Bos taurus MICALL2 MICAL like 2 [A0A3Q1LY46]

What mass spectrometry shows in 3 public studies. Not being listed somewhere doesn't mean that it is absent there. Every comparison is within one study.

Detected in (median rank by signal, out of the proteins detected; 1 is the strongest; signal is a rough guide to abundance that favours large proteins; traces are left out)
endometrial epithelial cells; no. 760 of 1700 (1 study)
MDBK cells; no. 1500 of 3100 (1 study)
MDBK cells (Bos taurus with Caprine alphaherpesvirus 1); no. 1600 of 3100 (1 study)

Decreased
conventional differentiation medium vs undifferentiated myoblasts in myoblast medium [primary bovine myoblast lines derived from skeletal muscle and expanded in culture]: 1.7-fold (n=2)